PI-Cer d40:0;O

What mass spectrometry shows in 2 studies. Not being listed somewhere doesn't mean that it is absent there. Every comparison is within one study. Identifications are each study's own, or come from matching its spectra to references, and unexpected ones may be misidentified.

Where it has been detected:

- basal ganglia (Mus musculus)  2 studies
- cerebellum (Mus musculus)  2 studies
- hippocampus (Mus musculus)  2 studies
- hypothalamus (Mus musculus)  2 studies
- medulla (Mus musculus)  2 studies
- midbrain (Mus musculus)  2 studies
- pons (Mus musculus)  2 studies
- thalamus (Mus musculus)  2 studies
- cerebral cortex (Mus musculus)  1 study
- olfactory bulb (Mus musculus)  1 study

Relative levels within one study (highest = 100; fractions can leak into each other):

- Mus musculus: pons 100, thalamus 97, medulla 91, cerebellum 56, down to olfactory bulb 22

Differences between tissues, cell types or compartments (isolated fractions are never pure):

- cerebellum vs cerebral cortex — brain regions of 92-week-old wild-type C57BL/6N mice — 1.8x higher (n=16)